Title: Uncharacterized protein (PP_2294) in Pseudomonas putida

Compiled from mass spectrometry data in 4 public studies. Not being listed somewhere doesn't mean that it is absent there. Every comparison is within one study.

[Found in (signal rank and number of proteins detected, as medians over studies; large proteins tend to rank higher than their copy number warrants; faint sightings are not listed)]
  cultured cells	#1600 of 2600 (3 studies, 750 to 2400)

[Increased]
  CRISPRi PP_0368+PP_0751+PP_0812 vs control strain — Pseudomonas putida KT2440 CRISPRi strains engineered for isoprenol production — 2.1× (n=3)
  CRISPRi PP_0368+PP_0751+PP_0813 vs control strain — Pseudomonas putida KT2440 CRISPRi strains engineered for isoprenol production — 2.2× (n=3)
  CRISPRi PP_0368+PP_0812+PP_0814 vs control strain — Pseudomonas putida KT2440 CRISPRi strains engineered for isoprenol production — 2.5× (n=3)
  CRISPRi PP_0812+PP_0813+PP_0814 vs control strain — Pseudomonas putida KT2440 CRISPRi strains engineered for isoprenol production — 1.9× (n=3)
  0.5 uM PQQ vs DMSO, start-phase culture — Pseudomonas putida KT2440 cells — 1.6× (n=4)
  50 uM PQQ vs DMSO, start-phase culture — Pseudomonas putida KT2440 cells — 2× (n=4)